HERC4 (Probable E3 ubiquitin-protein ligase HERC4), Homo sapiens (entries 1 to 227 of 683)

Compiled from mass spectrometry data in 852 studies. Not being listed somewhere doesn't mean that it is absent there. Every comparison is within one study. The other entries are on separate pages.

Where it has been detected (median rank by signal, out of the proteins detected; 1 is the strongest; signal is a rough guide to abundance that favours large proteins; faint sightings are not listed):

cultured breast cell line; #330 of 6900 (1 study)
osteoblasts; #390 of 7100 (1 study)
cervical squamous cell carcinoma cells; #380 of 6300 (1 study)
hTERT RPE-1 cells; #470 of 7100 (3 studies, 320 to 920)
MRC-5 cells (Homo sapiens with Simian adenovirus Y25 with Severe acute respiratory syndrome coronavirus 2); #470 of 5900 (1 study)
MDA-MB-231-LM2 cells; #460 of 5600 (1 study)
dental pulp stem cells; #420 of 4400 (1 study)
fibroblasts (Homo sapiens with Murine respirovirus); #630 of 7300 (1 study)
BJ fibroblasts; #370 of 2500 (1 study)
HFFF-TERT fibroblasts (Homo sapiens with human cytomegalovirus); #600 of 5800 (1 study)
MRC-5 cells; #540 of 4700 (2 studies, 460 to 630)
LM2 cells; #720 of 7400 (1 study)
BJ-5ta cells; #740 of 6400 (1 study)
1321N1 cells; #960 of 11000 (1 study)
meibomian gland carcinoma cells; #610 of 3800 (1 study)
mesangial cells; #820 of 6800 (1 study)
SCaBER cells; #740 of 5400 (1 study)
ovarian clear cell carcinoma cells; #810 of 6100 (1 study)
kidney tubular epithelial cells; #1000 of 9200 (1 study)
TIG-3 cells; #860 of 6700 (1 study)
HFF-1 cells (Homo sapiens with Monkeypox virus); #580 of 3000 (1 study)
THP-1 macrophages (Homo sapiens with Vaccinia virus); #910 of 7200 (1 study)
HFFF2 cells; #880 of 6700 (1 study)
placenta barrier model; #910 of 7000 (1 study)
Tig120 fibroblasts; #640 of 3500 (1 study)
cholangiocytes; #990 of 7500 (1 study)
lung microvascular endothelial cells; #780 of 4600 (1 study)
cancer-associated fibroblasts; #950 of 6700 (2 studies, 750 to 1200)
bone marrow mesenchymal stem cells; #870 of 5500 (2 studies, 590 to 1200)
T24 cells; #1000 of 7700 (2 studies, 530 to 1600)
Panc 10.05 cells; #880 of 5500 (1 study)
HFF-1 cells; #820 of 4700 (4 studies, 500 to 1300)
MCF7 and T47D cells; #1100 of 7400 (1 study)
Patu-T cells; #650 of 2800 (1 study)
RPE1 cells; #770 of 3800 (4 studies, 250 to 1400)
osteosarcoma cells; #1100 of 7100 (1 study)
NCI-H292 cells; #960 of 6000 (1 study)
HFFF-TERT fibroblasts (Homo sapiens with Vaccinia virus); #1100 of 6900 (2 studies, 540 to 1600)
HFFF-TERT fibroblasts; #1100 of 6900 (2 studies, 520 to 1600)
cancer cell lines; #1000 of 6600 (1 study)
fibroblasts; #980 of 5700 (6 studies, 460 to 2400)
UM-UC-3 cells; #840 of 4100 (2 studies, 450 to 1200)
QH cells; #800 of 3500 (1 study)
A549 cells (Homo sapiens with Simian adenovirus Y25 with Severe acute respiratory syndrome coronavirus 2); #1100 of 6400 (1 study)
SK-BR-3 cells; #1100 of 5600 (1 study)
bronchial epithelial cells (Homo sapiens with Severe acute respiratory syndrome coronavirus 2); #1000 of 5400 (1 study)
D283 Med cells; #1400 of 9600 (1 study)
bone marrow stromal stem cells; #870 of 3700 (1 study)
Ewing sarcoma xenograft tumors (Homo sapiens with Mus musculus); #1100 of 5600 (1 study)
bronchial epithelial cells; #1100 of 5500 (1 study)
bronchial epithelial cells (Homo sapiens with Severe acute respiratory syndrome-related coronavirus); #1100 of 5400 (1 study)
mammary epithelial and breast cancer cell lines; #950 of 4300 (1 study)
Hs68 cells; #500 of 1200 (1 study)
MDA-MB-468 cells; #1100 of 5600 (5 studies, 450 to 1600)
NCI-H1568 cells; #1300 of 7200 (1 study)
LX-2 cells; #1300 of 7300 (2 studies)
OECM-1 cells; #1200 of 6700 (1 study)
1BR3-hTERT cells; #1300 of 7400 (1 study)
A549-hACE2 cells (Homo sapiens with Severe acute respiratory syndrome coronavirus 2); #1300 of 6700 (1 study)
bladder cancer cell lines; #1100 of 4900 (1 study)
mesenchymal stem cells; #1200 of 6300 (3 studies, 770 to 1800)
endothelial cells; #1000 of 4300 (1 study)
A549-hACE2 cells; #1300 of 6700 (1 study)
GSC456 glioblastoma stem cells; #1400 of 7000 (1 study)
HFF-1 cells (Homo sapiens with Human betaherpesvirus 5); #1200 of 5100 (1 study)
RERF-LC-KJ cells; #950 of 3300 (1 study)
BT-549 cells; #1300 of 5900 (4 studies, 620 to 1500)
BxPC-3 cells; #970 of 3400 (2 studies)
giant cell tumor of bone cells; #1400 of 7000 (1 study)
Panc-1 cells; #1300 of 5600 (8 studies, middle half 1100 to 1400)
A549 cells (Homo sapiens with Severe acute respiratory syndrome coronavirus 2); #1200 of 5200 (2 studies, 1000 to 1400)
MCF10A cells; #1400 of 6300 (7 studies, 480 to 3800)
skeletal muscle myotubes; #1000 of 3400 (2 studies, 600 to 1400)
skin fibroblasts; #1100 of 3900 (8 studies, middle half 610 to 1400)
SCC13 cells; #1100 of 4400 (1 study)
organotypic epidermis; #1400 of 6700 (1 study)
trophectoderm stem cells; #950 of 3000 (1 study)
U-87 MG cells; #1500 of 7900 (2 studies, 1300 to 1800)
GAMG cells; #1500 of 7000 (2 studies, 1200 to 1800)
ES-2 cells; #1200 of 4800 (1 study)
kidney endothelial cells; #1600 of 8500 (1 study)
brain endothelial cells; #1600 of 8500 (1 study)
lung endothelial cells; #1600 of 8500 (1 study)
low-grade serous ovarian cancer cells; #1000 of 3400 (1 study)
pancreatic stellate cells; #1200 of 4200 (1 study)
SUM159PT cells; #1300 of 5600 (5 studies, 610 to 2800)
cardiac endothelial cells; #1600 of 8400 (1 study)
synovial fibroblasts; #1400 of 6000 (1 study)
UPMM2 cells; #1000 of 3000 (1 study)
blood platelets; #1100 of 3700 (2 studies, 780 to 1400)
BLM cells; #1600 of 7700 (1 study)
Huh1 cells; #1400 of 5900 (2 studies, 840 to 2000)
A549 cells (Homo sapiens with Influenza B virus); #1400 of 5300 (1 study)
CaOV3 cells; #1300 of 5000 (1 study)
blood outgrowth endothelial cells; #1800 of 8300 (1 study)
A549 cells (Homo sapiens with Human adenovirus C serotype 5); #1400 of 5600 (1 study)
tear fluid; #1100 of 3100 (3 studies, 1000 to 1500)
anterior lens capsule; #1400 of 5500 (1 study)
iPSC-derived neuronal cells; #1700 of 7600 (1 study)
white matter; #1600 of 6900 (1 study)
MFM223 and MDA-MB-231 cells; #1600 of 6900 (1 study)
aortic endothelial cells; #1900 of 8600 (1 study)
H1299 cells; #1700 of 7500 (2 studies, 1200 to 2300)
HPAC cells; #990 of 2400 (3 studies, 980 to 1300)
mammary xenograft tumor (Homo sapiens with Mus musculus); #1800 of 8100 (1 study)
DU145 cells; #1600 of 6200 (2 studies, 1500 to 1700)
SNU-C5 cells (Homo sapiens with Escherichia coli); #2000 of 9100 (1 study)
dermal fibroblasts; #1500 of 5300 (10 studies, middle half 1100 to 1900)
A549 cells; #1700 of 6300 (26 studies, middle half 1300 to 2200)
PC-3 cells; #1600 of 5800 (10 studies, middle half 1200 to 1800)
SNU-423 cells; #1700 of 6600 (1 study)
foreskin fibroblasts; #1500 of 5100 (2 studies, 1000 to 2000)
DKFZ-BT66 cells; #1600 of 5700 (1 study)
urothelial cells (Homo sapiens with BK polyomavirus); #1800 of 7500 (1 study)
liver endothelial cells; #1900 of 8400 (1 study)
A-498 cells; #1500 of 5300 (2 studies, 1400 to 1700)
RT-112 cells; #1100 of 2600 (1 study)
memory T cells; #1600 of 5500 (1 study)
WI-38 cells; #1100 of 2500 (1 study)
dermal microvascular endothelial cells; #1800 of 6700 (2 studies, 1300 to 2200)
sperm; #1500 of 4500 (6 studies, 910 to 2400)
PC-3 and PC-3M cells; #1100 of 2600 (1 study)
HPNE cells; #1500 of 4900 (1 study)
prostate cancer organoids; #1800 of 7100 (1 study)
SNU-C5 cells; #2000 of 8000 (1 study)
intestinal epithelial cell monolayers; #1600 of 5500 (1 study)
synovial membrane; #1800 of 7000 (1 study)
HUVEC; #1800 of 6300 (6 studies, 1400 to 2900)
A549 cells (Homo sapiens with Influenza A virus); #1900 of 7100 (4 studies, 1500 to 2000)
bone marrow mesenchymal stromal cells; #1500 of 4800 (2 studies, 1500 to 1600)
aortic smooth muscle cells; #1600 of 5300 (1 study)
pericytes; #1800 of 6500 (1 study)
fibroblasts (Homo sapiens with human cytomegalovirus); #1800 of 6600 (1 study)
fibroblasts (Homo sapiens with Human betaherpesvirus 5); #1900 of 6900 (1 study)
SKOV3-IP1 cells; #1800 of 6300 (1 study)
IMR-90 cells; #2000 of 7500 (1 study)
epithelial cells; #1200 of 2900 (1 study)
lentoid bodies; #2100 of 8700 (1 study)
iPSC-derived astrocytes (Homo sapiens with JC polyomavirus); #2000 of 7600 (1 study)
OVCAR-8 cells; #1800 of 6300 (2 studies, 1700 to 1900)
MOLM-13 cells; #2000 of 7600 (2 studies, 1800 to 2200)
GP2d cells; #1800 of 6200 (1 study)
naive T cells; #1700 of 5400 (1 study)
N/TERT keratinocytes; #1600 of 4700 (1 study)
A1847 cells; #1500 of 4400 (1 study)
hTERT-BJ-5ta fibroblasts; #1100 of 2300 (1 study)
chronic lymphocytic leukemia cells; #1400 of 3800 (3 studies, 640 to 2500)
NIH:OVCAR-3 cells; #1600 of 4900 (1 study)
KM12L4a cells; #1800 of 5600 (1 study)
myocardium; #1800 of 6000 (1 study)
Calu-3 cells (Homo sapiens with Severe acute respiratory syndrome coronavirus 2); #2000 of 7400 (4 studies, 820 to 2400)
HCCLM3 cells; #1800 of 5800 (1 study)
SGBS preadipocytes; #1200 of 2600 (1 study)
SaOS-2 cells; #1700 of 5400 (2 studies, 1600 to 1900)
OVSAHO cells; #1700 of 5000 (1 study)
HaCaT cells; #1800 of 5800 (5 studies, 1100 to 2700)
HFE cells; #980 of 1700 (1 study)
OE33 cells; #1600 of 4600 (2 studies, 700 to 2600)
BT-20 cells; #1900 of 6000 (2 studies, 1800 to 1900)
HFE145 cells; #1200 of 2400 (1 study)
MDA-MB-231 cells; #1700 of 4900 (31 studies, middle half 1300 to 2200)
lung; #2300 of 8800 (3 studies, 2300 to 2600)
blood neutrophils; #1500 of 4000 (7 studies, 930 to 1900)
AsPC-1 cells; #1800 of 5300 (2 studies, 1600 to 2000)
Ramos cells; #1800 of 5500 (4 studies, 1400 to 2800)
peripheral blood mononuclear cells; #1900 of 6100 (4 studies, 1400 to 3100)
renal proximal tubular epithelial cells (Homo sapiens with BK polyomavirus); #2100 of 7500 (1 study)
SCC61 cells; #1400 of 3300 (1 study)
Capan-2 cells; #1700 of 4900 (1 study)
colorectal cancer organoids; #2000 of 6300 (2 studies, 1600 to 2300)
BT40 cells; #1700 of 4600 (1 study)
TEX cells; #2100 of 6800 (1 study)
urothelial cells; #2200 of 7500 (1 study)
HBEC3-KT cells; #1700 of 4600 (1 study)
Hep3B2.1-7 cells; #2000 of 6600 (1 study)
SNU-387 cells; #2000 of 6300 (2 studies, 1900 to 2200)
LPS141 cells; #2100 of 6600 (1 study)
OKF6/TERT1 cells; #1600 of 4100 (1 study)
HPAF-II cells; #1800 of 4900 (1 study)
skin; #1700 of 4700 (5 studies, 39 to 2800)
NCI-H1975 cells; #1900 of 5500 (2 studies, 1800 to 2000)
intestinal organoid monolayers (Homo sapiens with microbial community); #2000 of 6300 (1 study)
OCI-Ly1 cells; #2300 of 7900 (1 study)
temporal artery; #1700 of 4200 (1 study)
HUVEC-CS cells; #2000 of 5900 (1 study)
2-cell embryo; #2000 of 6100 (1 study)
bone marrow mesenchymal progenitor cells; #1500 of 3500 (1 study)
EGI-1 cells; #2000 of 5800 (1 study)
iPSC-derived cortical neurons; #1800 of 4600 (1 study)
LS1034 cells; #2300 of 7900 (1 study)
SKM-1 cells; #2000 of 6000 (1 study)
NCI-H2030 cells; #1900 of 5600 (2 studies, 1800 to 2000)
glioblastoma cells; #2400 of 8700 (2 studies, 2100 to 2700)
HaCaT cells (Homo sapiens with Human alphaherpesvirus 1); #2000 of 5800 (1 study)
BT-474 cells; #2000 of 5800 (4 studies, 810 to 2100)
MEL202 R625G-DEG cells; #2300 of 7900 (1 study)
brown adipocytes; #1500 of 3100 (1 study)
KGN cells; #1700 of 4100 (3 studies, 1300 to 2200)
SiHa cells (Homo sapiens with Human papillomavirus type 16); #1700 of 3900 (1 study)
A673 cells; #2000 of 5900 (2 studies, 1900 to 2100)
A431 cells; #2400 of 7900 (3 studies, 2300 to 2900)
tumor pericytes; #2000 of 5600 (1 study)
IGROV1 cells; #1900 of 5200 (1 study)
enteroids; #2100 of 6300 (1 study)
monocyte-derived macrophages; #2000 of 5800 (5 studies, 1400 to 3500)
dentate gyrus; #1900 of 4900 (1 study)
iPSC-derived microglia; #2200 of 6700 (2 studies, 1800 to 2600)
hepatic stellate cells; #2200 of 6400 (1 study)
HFFF-TERT fibroblasts (Homo sapiens with Human betaherpesvirus 5); #2200 of 7000 (2 studies, 1200 to 3300)
NB1 cells; #2500 of 8300 (2 studies, 2200 to 2700)
limbal epithelial stem cells; #1700 of 4100 (1 study)
myoblasts; #1400 of 2700 (2 studies, 1200 to 1600)
lymphoma cell lines; #2600 of 9100 (1 study)
CD34+ hematopoietic stem/progenitor cells; #2300 of 7000 (1 study)
left atrium; #2000 of 5300 (1 study)
pancreatic stroma; #2000 of 5300 (1 study)
ARPE-19 cells; #2200 of 6600 (2 studies, 2100 to 2300)
colon cancer cells; #2100 of 6100 (1 study)
coronary artery smooth muscle cells; #1600 of 3600 (2 studies, 1500 to 1700)
MM6 cells; #2100 of 5900 (1 study)
H1792 cells; #1500 of 2900 (1 study)
UPMM3 cells; #1600 of 3200 (1 study)
JHOC-5 cells; #2300 of 6900 (2 studies, 2100 to 2500)
KURAMOCHI cells; #2000 of 5100 (1 study)
liver sinusoidal endothelial cells; #2300 of 6800 (1 study)
cultured cancer cells; #2500 of 8300 (1 study)
dermal lymphatic endothelial cells; #1900 of 4600 (1 study)